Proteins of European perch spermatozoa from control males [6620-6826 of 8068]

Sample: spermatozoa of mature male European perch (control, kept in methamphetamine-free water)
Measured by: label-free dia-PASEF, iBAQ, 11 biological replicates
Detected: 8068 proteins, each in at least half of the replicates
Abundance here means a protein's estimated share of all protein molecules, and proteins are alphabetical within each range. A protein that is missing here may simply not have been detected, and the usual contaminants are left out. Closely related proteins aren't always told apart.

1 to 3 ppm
gene,protein id,name
EIF2C4,A0A6A5F1D0,Protein argonaute-4
EPR50_G00003980,A0A484DNG5,"Amyloid beta (A4) precursor protein-binding, family A, member 2b"
EPR50_G00007310,A0A484DQA2,DNA helicase
EPR50_G00013040,A0A484DKI5,UDENN FLCN/SMCR8-type domain-containing protein
EPR50_G00014770,A0A484DMM5,Structure-specific endonuclease subunit SLX4
EPR50_G00015290,A0A484DKQ3,C3H1-type domain-containing protein
EPR50_G00015740,A0A484DLF8,Phosphoinositide 3-kinase regulatory subunit 5
EPR50_G00015810,A0A484DKN1,Septin-type G domain-containing protein
EPR50_G00017870,A0A484DM23,USP domain-containing protein
EPR50_G00021690,A0A484DM94,Palmitoyltransferase
EPR50_G00023050,A0A484DGS0,Microtubule-associated tumor suppressor candidate 2
EPR50_G00024200,A0A484DGZ3,Pre-rRNA-processing protein TSR1 homolog
EPR50_G00026120,A0A484DHG0,[histone H3]-lysine(4) N-methyltransferase
EPR50_G00030590,A0A484DJQ4,Uncharacterized protein
EPR50_G00032890,A0A484DDU3,Rap-GAP domain-containing protein
EPR50_G00033960,A0A484DFU6,C3H1-type domain-containing protein
EPR50_G00039180,A0A484DG58,non-specific serine/threonine protein kinase
EPR50_G00040260,A0A484DFH3,protein kinase C
EPR50_G00041050,A0A484DFP3,HP domain-containing protein
EPR50_G00042290,A0A484DFR1,Ellis-van Creveld syndrome protein
EPR50_G00048100,A0A484DBG9,IF rod domain-containing protein
EPR50_G00055570,A0A484DCM5,Ig-like domain-containing protein
EPR50_G00059720,A0A484D779,Sterol regulatory element-binding protein cleavage-activating protein
EPR50_G00068480,A0A484D9F3,Single-minded homolog 1
EPR50_G00087840,A0A484D2Y6,ClpX-type ZB domain-containing protein
EPR50_G00089340,A0A484D331,Tyrosine-protein kinase receptor
EPR50_G00089700,A0A6A5FEC8,VWFA domain-containing protein
EPR50_G00093450,A0A6A5EVY9,Zinc-finger domain-containing protein
EPR50_G00093600,A0A484CYH7,"Ciliary rootlet coiled-coil, rootletin family member 2"
EPR50_G00095020,A0A484CYY2,FAD-binding PCMH-type domain-containing protein
EPR50_G00099310,A0A484D075,procollagen-proline 3-dioxygenase
EPR50_G00102270,A0A484D0V0,S1 motif domain-containing protein
EPR50_G00108940,A0A484CXL1,Pre-mRNA-splicing factor SLU7
EPR50_G00109200,A0A484CYJ4,"Immunoresponsive gene 1, like"
EPR50_G00114090,A0A484CUM2,Uncharacterized protein
EPR50_G00118560,A0A484CVF2,Cordon-bleu ubiquitin-like domain-containing protein
EPR50_G00122910,A0A484CU81,Uncharacterized protein
EPR50_G00124490,A0A484CPE2,Rho-GAP domain-containing protein
EPR50_G00128340,A0A484CQI0,Vitellogenin domain-containing protein
EPR50_G00131480,A0A484CR49,Trimethylguanosine synthase
EPR50_G00135170,A0A484CRS9,RING-type E3 ubiquitin transferase
EPR50_G00140620,A0A484CN21,Rho guanine nucleotide exchange factor 12-like
EPR50_G00141260,A0A484CND5,MKS transition zone complex subunit 1
EPR50_G00144830,A0A484CIW9,Glutamate receptor
EPR50_G00148080,A0A484CK15,DNA 3-5 helicase
EPR50_G00154050,A0A484CG79,RNA helicase
EPR50_G00154060,A0A484CKY3,WW domain-binding protein 11
EPR50_G00154390,A0A484CKS4,MICAL-like protein 1
EPR50_G00155200,A0A484CL68,SAP domain-containing protein
EPR50_G00155450,A0A484CNF6,Uncharacterized protein
EPR50_G00158980,A0A484CG46,CKK domain-containing protein
EPR50_G00160440,A0A484CID4,"Mannose receptor, C type 2"
EPR50_G00160800,A0A484CHJ0,"Membrane protein, palmitoylated 3a (MAGUK p55 subfamily member 3)"
EPR50_G00163260,A0A484CNY3,Protein-serine/threonine phosphatase
EPR50_G00163290,A0A484CIT2,DUF4211 domain-containing protein
EPR50_G00164680,A0A484CN53,IF rod domain-containing protein
EPR50_G00169440,A0A484CFD2,Suppressor APC domain-containing protein 2
EPR50_G00176310,A0A484CB82,PH domain-containing protein
EPR50_G00176950,A0A484CCC1,Srp40 C-terminal domain-containing protein
EPR50_G00180710,A0A484CCA8,Calponin-homology (CH) domain-containing protein
EPR50_G00182730,A0A484CCS5,Cullin family profile domain-containing protein
EPR50_G00185820,A0A484CEE3,Coiled-coil domain-containing protein 85C
EPR50_G00194730,A0A484C6F1,Crossover junction endonuclease MUS81
EPR50_G00196900,A0A484C7F3,PAS domain-containing protein
EPR50_G00206210,A0A484C5H8,Unconventional myosin-X-like
EPR50_G00207020,A0A484C517,Codanin-1 C-terminal domain-containing protein
EPR50_G00207430,A0A484CDG5,F-box domain-containing protein
EPR50_G00209170,A0A484CBZ1,non-specific serine/threonine protein kinase
EPR50_G00210380,A0A484C267,WAPL domain-containing protein
EPR50_G00213670,A0A484C2X2,RING-type E3 ubiquitin transferase BRCA1
EPR50_G00213880,A0A484C295,TSG101 and ALIX binding domain-containing protein
EPR50_G00215780,A0A484C2J7,ENTH domain-containing protein
EPR50_G00220070,A0A484C028,VWFC domain-containing protein
EPR50_G00225750,A0A484C5Z2,Uncharacterized protein
EPR50_G00227700,A0A484C1U6,Histone-lysine N-methyltransferase EZH2
EPR50_G00228100,A0A484C1S7,PHD-type domain-containing protein
EPR50_G00229760,A0A484C3I4,Rab-GAP TBC domain-containing protein
EPR50_G00230460,A0A484C4Q4,SET domain-containing protein
EPR50_G00232680,A0A484C771,Kinesin motor domain-containing protein
EPR50_G00234790,A0A484BZY1,PH domain-containing protein
EPR50_G00236250,A0A484BZ21,Uncharacterized protein
EPR50_G00239420,A0A484BYM0,Diacylglycerol kinase
GFM2,A0A484CFQ6,"Ribosome-releasing factor 2, mitochondrial"
PFLUV_G00000070,A0A6A5FL80,Uncharacterized protein
PFLUV_G00008360,A0A6A5F103,Glutamate receptor
PFLUV_G00008580,A0A6A5FRK4,Structural maintenance of chromosomes protein
PFLUV_G00008780,A0A6A5FRK6,Phosphodiesterase
PFLUV_G00011400,A0A6A5FS03,Pericentriolar material 1 protein C-terminal domain-containing protein
PFLUV_G00012070,A0A6A5FS43,NUDE domain-containing protein
PFLUV_G00012410,A0A6A5FSN9,IF rod domain-containing protein
PFLUV_G00013050,A0A6A5FSC1,"N-alpha-acetyltransferase 15, NatA auxiliary subunit"
PFLUV_G00017350,A0A6A5FP46,C2H2-type domain-containing protein
PFLUV_G00021110,A0A6A5EW19,Nuclear mitotic apparatus protein 1 N-terminal hook domain-containing protein
PFLUV_G00022290,A0A6A5FR92,non-specific serine/threonine protein kinase
PFLUV_G00026800,A0A6A5FL69,RNA helicase
PFLUV_G00027150,A0A6A5FN28,Kinesin motor domain-containing protein
PFLUV_G00027320,A0A6A5ESD7,Centrosomal protein of 89 kDa
PFLUV_G00029740,A0A6A5FHW2,c-SKI SMAD4-binding domain-containing protein
PFLUV_G00030700,A0A6A5FNI4,General transcription and DNA repair factor IIH helicase/translocase subunit XPB
PFLUV_G00032230,A0A6A5EU38,Ubiquitin carboxyl-terminal hydrolase 47
PFLUV_G00032460,A0A6A5FN69,PPM-type phosphatase domain-containing protein
PFLUV_G00033530,A0A6A5FIJ7,CUB and sushi domain-containing protein 1
PFLUV_G00035650,A0A6A5FIZ2,EGF-like domain-containing protein
PFLUV_G00039760,A0A6A5FH00,CXXC-type domain-containing protein
PFLUV_G00040220,A0A6A5FL73,6-phosphofructo-2-kinase domain-containing protein
PFLUV_G00041390,A0A6A5EPQ6,LIM zinc-binding domain-containing protein
PFLUV_G00041670,A0A6A5FJE5,Uncharacterized protein
PFLUV_G00042380,A0A6A5EQE2,dual-specificity kinase
PFLUV_G00046410,A0A6A5EQY5,Multiple epidermal growth factor-like domains protein 6
PFLUV_G00054270,A0A6A5EL79,JmjC domain-containing protein
PFLUV_G00058610,A0A6A5F9U2,Receptor protein-tyrosine kinase
PFLUV_G00058690,A0A6A5FDB5,Hedgehog protein
PFLUV_G00062770,A0A6A5FE71,SEC7 domain-containing protein
PFLUV_G00064450,A0A6A5FEI6,Neural cell adhesion molecule L1
PFLUV_G00069520,A0A6A5FBX8,UNC-45/Cro1/She4 central domain-containing protein
PFLUV_G00069830,A0A6A5FAD4,Transforming acidic coiled-coil-containing protein C-terminal domain-containing protein
PFLUV_G00069910,A0A6A5F3C2,CW-type domain-containing protein
PFLUV_G00070990,A0A6A5FK52,UBA domain-containing protein
PFLUV_G00084090,A0A6A5F958,Pleckstrin homology domain-containing family G member 4B
PFLUV_G00086830,A0A6A5F4A3,procollagen-proline 3-dioxygenase
PFLUV_G00088010,A0A6A5F8C3,Protein kinase domain-containing protein
PFLUV_G00090010,A0A6A5FF94,SWI/SNF complex subunit SMARCC1
PFLUV_G00090300,A0A6A5FAL9,PR domain zinc finger protein 1
PFLUV_G00095480,A0A6A5F5Y6,Milk fat globule-EGF factor 8 protein b
PFLUV_G00095520,A0A6A5FAK4,Microtubule-associated protein 1A
PFLUV_G00102520,A0A6A5F9L5,Protein kinase domain-containing protein
PFLUV_G00103940,A0A6A5F678,Phorbol-ester/DAG-type domain-containing protein
PFLUV_G00108160,A0A6A5F8T9,DNA-binding protein RFX2
PFLUV_G00110200,A0A6A5F3Y9,Fibrillin-2
PFLUV_G00113920,A0A6A5EZ20,Receptor-type tyrosine-protein phosphatase F
PFLUV_G00115950,A0A6A5F743,Zinc finger and BTB domain-containing protein 11
PFLUV_G00120790,A0A6A5E6M2,K Homology domain-containing protein
PFLUV_G00120870,A0A6A5F1A1,RNA helicase
PFLUV_G00121680,A0A6A5EUB6,"Histone-lysine N-methyltransferase, H3 lysine-36 and H4 lysine-20 specific-like"
PFLUV_G00123330,A0A6A5F6K4,Protein FAM196B
PFLUV_G00126910,A0A6A5F4C1,Elongator complex protein 1
PFLUV_G00127140,A0A6A5ESN1,Cadherin domain-containing protein
PFLUV_G00128610,A0A6A5EXT8,B30.2/SPRY domain-containing protein
PFLUV_G00128870,A0A6A5F6H2,Phospholipase A2 domain-containing protein
PFLUV_G00130290,A0A6A5E3K6,DNA helicase
PFLUV_G00130770,A0A6A5EM73,Tyrosine-protein kinase
PFLUV_G00131100,A0A6A5EYB6,Uncharacterized protein
PFLUV_G00132630,A0A6A5ER87,Zinc finger and BTB domain-containing protein 41
PFLUV_G00136580,A0A6A5F0M3,Collagen IV NC1 domain-containing protein
PFLUV_G00136730,A0A6A5EZS5,Cullin family profile domain-containing protein
PFLUV_G00137020,A0A6A5E516,AKNA domain-containing protein
PFLUV_G00141030,A0A6A5ESQ1,C2H2-type domain-containing protein
PFLUV_G00142790,A0A6A5F194,Fibronectin
PFLUV_G00143290,A0A6A5EVM0,RanBP2-type domain-containing protein
PFLUV_G00143310,A0A6A5E2C5,GRIP domain-containing protein
PFLUV_G00144010,A0A6A5ENB4,VWFA domain-containing protein
PFLUV_G00144330,A0A6A5ENE4,Activin receptor type-1
PFLUV_G00146880,A0A6A5EU27,DNA repair protein REV1
PFLUV_G00148430,A0A6A5F5P8,Transcription termination factor 2
PFLUV_G00151400,A0A6A5EFI8,Endonuclease/exonuclease/phosphatase family domain-containing protein 1
PFLUV_G00154900,A0A6A5ERX9,SWI/SNF complex subunit SMARCC1
PFLUV_G00158590,A0A6A5ELN5,Tektin-2
PFLUV_G00162800,A0A6A5ENA3,SH3 domain-containing protein
PFLUV_G00164200,A0A6A5EWN9,C2 domain-containing protein
PFLUV_G00164830,A0A6A5F0S5,Nuclear factor 1
PFLUV_G00164920,A0A6A5DYZ2,La-related protein 7
PFLUV_G00172870,A0A6A5EL95,Phosphoinositide 3-kinase regulatory subunit 6
PFLUV_G00172940,A0A6A5EJP6,PHD-type domain-containing protein
PFLUV_G00174700,A0A6A5EUL2,SEC14-like protein 1
PFLUV_G00176720,A0A6A5ETX7,histone acetyltransferase
PFLUV_G00177270,A0A6A5EKV6,BAH domain-containing protein
PFLUV_G00182510,A0A6A5EMD4,Multidrug resistance-associated protein 1
PFLUV_G00188300,A0A6A5EQE7,Leucine-rich repeat and WD repeat-containing protein 1
PFLUV_G00188330,A0A6A5E6A4,USP domain-containing protein
PFLUV_G00188640,A0A6A5EQX1,PHD-type domain-containing protein
PFLUV_G00189110,A0A6A5EBQ0,HTH La-type RNA-binding domain-containing protein
PFLUV_G00191530,A0A6A5DVQ8,BTB domain-containing protein
PFLUV_G00191570,A0A6A5EHP1,CHORD domain-containing protein
PFLUV_G00196350,A0A6A5EJ78,Roundabout homolog 4
PFLUV_G00197350,A0A6A5DT90,long-chain-fatty-acid--CoA ligase
PFLUV_G00201150,A0A6A5DU08,Vitamin K-dependent gamma-carboxylase
PFLUV_G00202930,A0A6A5DTZ4,Cyclic nucleotide-binding domain-containing protein
PFLUV_G00202980,A0A6A5EU23,Tyrosine-protein phosphatase non-receptor type 13
PFLUV_G00205600,A0A6A5EPX4,F5/8 type C domain-containing protein
PFLUV_G00214160,A0A6A5E2X1,BPTI/Kunitz inhibitor domain-containing protein
PFLUV_G00215480,A0A6A5E371,Neuroendocrine protein 7B2
PFLUV_G00215510,A0A6A5EET1,Scavenger receptor class A member 3
PFLUV_G00220230,A0A6A5EHE5,"1-phosphatidylinositol 4,5-bisphosphate phosphodiesterase"
PFLUV_G00224790,A0A6A5DS34,Netrin receptor UNC5
PFLUV_G00229250,A0A6A5EKD8,Pantothenate kinase 2
PFLUV_G00230790,A0A6A5E2K2,Polycomb group protein ASXL2
PFLUV_G00231190,A0A6A5E7H1,Phospholipase
PFLUV_G00232490,A0A6A5DY37,Ribosomal protein S6 kinase
PFLUV_G00237330,A0A6A5E8X1,Endoribonuclease Dicer
PFLUV_G00237690,A0A6A5DZ18,E3 ubiquitin-protein ligase
PFLUV_G00240970,A0A6A5E3H5,PDZ domain-containing protein
PFLUV_G00242880,A0A6A5DPI4,Mediator of RNA polymerase II transcription subunit 1
PFLUV_G00243380,A0A6A5DPK4,Cadherin domain-containing protein
PFLUV_G00246480,A0A6A5EJK2,PX domain-containing protein
PFLUV_G00247860,A0A6A5EE59,Cerebellar degeneration-related protein 2-like
PFLUV_G00257610,A0A6A5EAS1,BRCT domain-containing protein
PFLUV_G00260290,A0A6A5E1L8,F-actin monooxygenase
PFLUV_G00260380,A0A6A5DMF1,Calponin-homology (CH) domain-containing protein
PFLUV_G00260510,A0A6A5E249,Protein kinase domain-containing protein
PFLUV_G00260610,A0A6A5DMF9,CUB domain-containing protein
PFLUV_G00266260,A0A6A5E9A5,RNA polymerase II-associated protein 3
PFLUV_G00269110,A0A6A5DTB3,Kalirin RhoGEF kinase b
PFLUV_G00270790,A0A6A5E758,DNA ligase
PFLUV_G00272410,A0A6A5DTS0,PDZ domain-containing protein
PFLUV_G00272680,A0A6A5E7G4,non-specific protein-tyrosine kinase
PFLUV_G00273910,A0A6A5DTX8,UNC80 domain-containing protein
PFLUV_G00277270,A0A6A5DN70,Ubiquitin-like protease family profile domain-containing protein